Os07g0201100 Coatomer subunit gamma-2 in Oryza sativa [Q6Z382]

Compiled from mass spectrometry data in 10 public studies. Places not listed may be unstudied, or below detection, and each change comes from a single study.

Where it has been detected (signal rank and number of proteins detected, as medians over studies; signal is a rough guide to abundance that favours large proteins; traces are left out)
• leaf (Oryza sativa with Magnaporthe oryzae)	no. 300 of 2300 (1 study)
• shoot (Oryza sativa with Rhizoctonia solani)	no. 450 of 4300 (1 study)
• shoot	no. 480 of 4300 (1 study)
• anther	no. 310 of 1700 (1 study)
• leaf	no. 810 of 6800 (6 studies, 270 to 6300)
• seedling	no. 790 of 4200 (1 study)
• seed	no. 1100 of 6000 (1 study)

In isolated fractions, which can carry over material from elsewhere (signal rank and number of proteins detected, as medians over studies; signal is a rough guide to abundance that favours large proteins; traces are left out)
• leaf sheath, plasma membrane	no. 350 of 1900 (1 study)
• leaf, plasma membrane	no. 360 of 2000 (1 study)
• shoot, extracellular vesicles (Oryza sativa with Rhizoctonia solani)	no. 520 of 3300 (1 study)
• shoot, extracellular vesicles	no. 600 of 3900 (1 study)